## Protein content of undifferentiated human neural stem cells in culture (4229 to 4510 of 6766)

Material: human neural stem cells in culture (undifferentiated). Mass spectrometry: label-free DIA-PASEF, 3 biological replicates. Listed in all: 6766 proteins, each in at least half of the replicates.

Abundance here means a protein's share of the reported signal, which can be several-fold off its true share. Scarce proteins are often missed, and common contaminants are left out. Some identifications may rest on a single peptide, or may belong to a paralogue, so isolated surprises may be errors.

rank,gene name,accession,amount (ppm)
4229,DPP9,Q86TI2,22
4230,KCTD15,Q96SI1,22
4231,GNL3L,Q9NVN8,22
4232,LRWD1,Q9UFC0,22
4233,HMGCL,P35914,22
4234,CHD1,O14646,22
4235,GCLC,P48506,22
4236,AURKB,Q96GD4,22
4237,PLPP6,Q8IY26,22
4238,CCP110,O43303,22
4239,RETREG3,Q86VR2,22
4240,NLGN2,Q8NFZ4,22
4241,RTF2,Q9BY42,22
4242,FARS2,O95363,22
4243,NISCH,Q9Y2I1,22
4244,ARHGEF18,Q6ZSZ5,22
4245,CDKN1A,P38936,22
4246,CSNK1G2/CSNK1G3,P78368,22
4247,SIRT1,Q96EB6,22
4248,PCDH8,O95206,22
4249,MSL3,Q8N5Y2,22
4250,PPP1R2,P41236,22
4251,TSEN54,Q7Z6J9,22
4252,LIFR,P42702,22
4253,PDK3,Q15120,22
4254,FHL3,Q13643,22
4255,ACTR5,Q9H9F9,22
4256,FIGNL2,A6NMB9,22
4257,UCKL1,Q9NWZ5,22
4258,TMEM87A,Q8NBN3,22
4259,SEC14L1,Q92503,22
4260,FNBP4,Q8N3X1,22
4261,DHTKD1,Q96HY7,22
4262,GID8,Q9NWU2,22
4263,CLU,P10909,21
4264,YIPF6,Q96EC8,21
4265,MSTO1,Q9BUK6,21
4266,TANGO6,Q9C0B7,21
4267,FOCAD,Q5VW36,21
4268,UHRF2,Q96PU4,21
4269,FGD4,Q96M96,21
4270,TCF7L1,Q9HCS4,21
4271,FAM171A2,A8MVW0,21
4272,FECH,P22830,21
4273,CHN1,P15882,21
4274,GGA3,Q9NZ52,21
4275,SCARB1,Q8WTV0,21
4276,KIAA0319L,Q8IZA0,21
4277,ALG11,Q2TAA5,21
4278,BLOC1S1,P78537,21
4279,ASAP1,Q9ULH1,21
4280,KCTD10,Q9H3F6,21
4281,TBCEL,Q5QJ74,21
4282,SMG6,Q86US8,21
4283,PKNOX1,P55347,21
4284,CCDC97,Q96F63,21
4285,VPS35L,Q7Z3J2,21
4286,LRP2,P98164,21
4287,PDCD2,Q16342,21
4288,NDUFAF1,Q9Y375,21
4289,CHCHD6,Q9BRQ6,21
4290,BOC,Q9BWV1,21
4291,SEC61A2,Q9H9S3,21
4292,RNF213,Q63HN8,21
4293,IMPACT,Q9P2X3,21
4294,ZFAND5,O76080,21
4295,SEL1L,Q9UBV2,21
4296,ZNF185,O15231,21
4297,VAMP7,P51809,21
4298,PIP4P2,Q8N4L2,21
4299,MIOS,Q9NXC5,21
4300,POM121C,A8CG34,21
4301,FAM107B,Q9H098,21
4302,ARAF,P10398,21
4303,NACAD,O15069,21
4304,DVL3,Q92997,21
4305,TTC21B,Q7Z4L5,21
4306,HLTF,Q14527,21
4307,EXD2,Q9NVH0,21
4308,AJUBA,Q96IF1,21
4309,VPS52,Q8N1B4,21
4310,NOP14,P78316,21
4311,DGLUCY,Q7Z3D6,21
4312,MED8,Q96G25,21
4313,SYVN1,Q86TM6,21
4314,ANKMY2,Q8IV38,21
4315,UBXN6,Q9BZV1,21
4316,Q6ZSR9,Q6ZSR9,21
4317,DIP2B,Q9P265,21
4318,METTL26,Q96S19,21
4319,DCAF16,Q9NXF7,21
4320,GPATCH8,Q9UKJ3,21
4321,STIM2,Q9P246,21
4322,SELENOF,O60613,21
4323,UXS1,Q8NBZ7,21
4324,SLC11A2,P49281,21
4325,MKRN2,Q9H000,21
4326,PHF20L1,A8MW92,21
4327,SETD1A,O15047,21
4328,NSMCE4A,Q9NXX6,21
4329,SPC25,Q9HBM1,21
4330,PSMD10,O75832,21
4331,BRD7,Q9NPI1,21
4332,KIRREL1,Q96J84,21
4333,ISCA2,Q86U28,21
4334,EFNB1,P98172,21
4335,SIN3B,O75182,21
4336,YAF2,Q8IY57,21
4337,SRFBP1,Q8NEF9,21
4338,MGAT5,Q09328,21
4339,MANBA,O00462,21
4340,WASHC4,Q2M389,21
4341,CDK19,Q9BWU1,21
4342,FAT3,Q8TDW7,21
4343,TMEM50A,O95807,21
4344,SYT11,Q9BT88,21
4345,GINS3,Q9BRX5,21
4346,SVBP,Q8N300,21
4347,PTPRA,P18433,21
4348,CCDC25,Q86WR0,21
4349,C2CD5,Q86YS7,21
4350,CIT,O14578,21
4351,DAGLB,Q8NCG7,21
4352,POLR3D,P05423,21
4353,ANAPC1,Q9H1A4,21
4354,TRAPPC1,Q9Y5R8,21
4355,ABT1,Q9ULW3,21
4356,VTI1A,Q96AJ9,21
4357,NTRK2,Q16620,21
4358,RABGEF1,Q9UJ41,21
4359,ATL2,Q8NHH9,21
4360,TRIM13,O60858,21
4361,XPC,Q01831,21
4362,BECN1,Q14457,21
4363,P4HTM,Q9NXG6,21
4364,YJU2,Q9BW85,21
4365,MTO1,Q9Y2Z2,21
4366,CRAT,P43155,20
4367,APIP,Q96GX9,20
4368,PTBP3,O95758,20
4369,TCF25,Q9BQ70,20
4370,CRACD,Q6ZU35,20
4371,IMPDH1,P20839,20
4372,FANCD2,Q9BXW9,20
4373,KATNAL1,Q9BW62,20
4374,ZNF445,P59923,20
4375,CCDC43,Q96MW1,20
4376,GPATCH4,Q5T3I0,20
4377,VPS53,Q5VIR6,20
4378,TAF12,Q16514,20
4379,C2orf49,Q9BVC5,20
4380,EGLN1,Q9GZT9,20
4381,ADGRG1,Q9Y653,20
4382,FBXO7,Q9Y3I1,20
4383,ACTR6,Q9GZN1,20
4384,FBXO28,Q9NVF7,20
4385,PBX2,P40425,20
4386,RBM19,Q9Y4C8,20
4387,DYRK1A,Q13627,20
4388,HDDC2,Q7Z4H3,20
4389,ZNHIT3,Q15649,20
4390,POLR2F,P61218,20
4391,MED21,Q13503,20
4392,ZNF687,Q8N1G0,20
4393,NFXL1,Q6ZNB6,20
4394,PUDP,Q08623,20
4395,MLLT3,P42568,20
4396,KDM5C,P41229,20
4397,NSUN6,Q8TEA1,20
4398,UQCC2,Q9BRT2,20
4399,HAUS3,Q68CZ6,20
4400,MTG2,Q9H4K7,20
4401,PTGR2,Q8N8N7,20
4402,ACSL1,P33121,20
4403,GMDS,O60547,20
4404,CDO1,Q16878,20
4405,ARFGAP3,Q9NP61,20
4406,FKBP15,Q5T1M5,20
4407,VWA5A,O00534,20
4408,RSL24D1,Q9UHA3,20
4409,MEGF10,Q96KG7,20
4410,C5orf24,Q7Z6I8,20
4411,RAMAC,Q9BTL3,20
4412,CST3,P01034,20
4413,TBC1D23,Q9NUY8,20
4414,MTMR1,Q13613,20
4415,WARS2,Q9UGM6,20
4416,KDM2B,Q8NHM5,20
4417,KRT8,P05787,20
4418,PRDM2,Q13029,20
4419,SLC7A1,P30825,20
4420,RACGAP1,Q9H0H5,20
4421,SLC1A3,P43003,20
4422,LRP8,Q14114,20
4423,OSGEPL1,Q9H4B0,20
4424,LGMN,Q99538,20
4425,CAND2,O75155,20
4426,USP13,Q92995,20
4427,SYP,P08247,20
4428,DNM1,Q05193,20
4429,ATG16L1,Q676U5,20
4430,SHKBP1,Q8TBC3,20
4431,HINT3,Q9NQE9,20
4432,CYRIA,Q9H0Q0,20
4433,KEAP1,Q14145,20
4434,NCOR1,O75376,20
4435,NGDN,Q8NEJ9,20
4436,SFSWAP,Q12872,20
4437,GUK1,Q16774,20
4438,USF2,Q15853,20
4439,TTL,Q8NG68,20
4440,GSTT1,P30711,20
4441,ZC3H7A,Q8IWR0,20
4442,TOLLIP,Q9H0E2,20
4443,FAT4,Q6V0I7,20
4444,NFATC2IP,Q8NCF5,20
4445,MED4,Q9NPJ6,20
4446,DDHD2,O94830,20
4447,AKAP9,Q99996,20
4448,TXNDC15,Q96J42,20
4449,AGFG1,P52594,20
4450,PUM2,Q8TB72,20
4451,SLC38A10,Q9HBR0,20
4452,QRSL1,Q9H0R6,20
4453,GUF1,Q8N442,20
4454,HAUS2,Q9NVX0,20
4455,NSL1,Q96IY1,20
4456,GPCPD1,Q9NPB8,20
4457,MCAM,P43121,20
4458,TSC2,P49815,20
4459,PDIA5,Q14554,20
4460,DMAC2L,Q99766,20
4461,ARHGEF12,Q9NZN5,20
4462,TBC1D9B,Q66K14,20
4463,USP22,Q9UPT9,20
4464,DNAAF10,Q96MX6,20
4465,KDM4A,O75164,20
4466,ERCC6L,Q2NKX8,20
4467,BTBD17,A6NE02,20
4468,DAB2IP,Q5VWQ8,20
4469,C1orf52,Q8N6N3,20
4470,FAM32A,Q9Y421,19
4471,RSBN1L,Q6PCB5,19
4472,HSD17B11,Q8NBQ5,19
4473,SNAP25,P60880,19
4474,KRTCAP2,Q8N6L1,19
4475,SIRT3,Q9NTG7,19
4476,INTS4,Q96HW7,19
4477,THNSL1,Q8IYQ7,19
4478,SYNRG,Q9UMZ2,19
4479,DDX54,Q8TDD1,19
4480,CLDN7,O95471,19
4481,MTFP1,Q9UDX5,19
4482,ALG10/ALG10B,Q5BKT4,19
4483,RSRC1,Q96IZ7,19
4484,MAPK9,P45984,19
4485,ASL,P04424,19
4486,ANKS1A,Q92625,19
4487,THSD7A,Q9UPZ6,19
4488,SORBS1,Q9BX66,19
4489,STK38,Q15208,19
4490,GABPB1,Q06547,19
4491,SPINDOC,Q9BUA3,19
4492,NF1,P21359,19
4493,ADA,P00813,19
4494,SLC44A1,Q8WWI5,19
4495,BABAM1,Q9NWV8,19
4496,TMEM94,Q12767,19
4497,TPPP3,Q9BW30,19
4498,CTDNEP1,O95476,19
4499,PDK2,Q15119,19
4500,DOCK11,Q5JSL3,19
4501,AGAP3,Q96P47,19
4502,FAM136A,Q96C01,19
4503,POU3F3,P20264,19
4504,GNAI1,P63096,19
4505,ULBP3,Q9BZM4,19
4506,SDR39U1,Q9NRG7,19
4507,OSBPL11,Q9BXB4,19
4508,EZH2,Q15910,19
4509,B3GALT6,Q96L58,19
4510,TTN,Q8WZ42,19